SLC25A6 ADP/ATP translocase in Gallus gallus [Q5ZLG7]

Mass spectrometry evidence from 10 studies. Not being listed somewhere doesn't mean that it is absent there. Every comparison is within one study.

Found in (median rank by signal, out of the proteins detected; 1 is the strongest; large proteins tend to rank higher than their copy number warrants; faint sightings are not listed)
* midbrain: no. 42 of 5800 (1 study)
* liver: no. 52 of 3300 (2 studies, 37 to 66)
* chondrogenic micromass culture: no. 180 of 5900 (1 study)
* brain: no. 230 of 6300 (1 study)
* embryonic fibroblasts: no. 180 of 2300 (1 study)
* bursa of Fabricius (Gallus gallus with Reticuloendotheliosis virus): no. 760 of 5600 (1 study)
* DT40 cells: no. 750 of 5100 (2 studies, 560 to 940)
* skeletal muscle: no. 520 of 1000 (1 study)

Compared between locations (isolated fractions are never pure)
* Gallus gallus embryo cells | migrasomes (trypsin) vs cell body | 1.6× higher (n=2)